**PA14_37210 – Putative hydro-lyase PA14_37210 in Pseudomonas aeruginosa**

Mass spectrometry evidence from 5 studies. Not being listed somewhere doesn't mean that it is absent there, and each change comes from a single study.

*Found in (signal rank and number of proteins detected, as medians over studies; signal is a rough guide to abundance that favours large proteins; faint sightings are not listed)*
pellicle biofilm: rank 820 of 1800 (1 study)
cultured cells: rank 1300 of 2700 (4 studies, 570 to 2500)

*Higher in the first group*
Pseudomonas aeruginosa PA14 liquid cultures; 10 h vs 1 h of growth: 2.3× (n=4)

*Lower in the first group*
Pseudomonas aeruginosa UCBPP-PA14 cells in MOPS minimal medium; nutrient-replete growth vs 48 h nitrogen starvation: 2.4× (n=4)
Pseudomonas aeruginosa PA14 liquid cultures; 3 h vs 1 h of growth: 1.6× (n=4)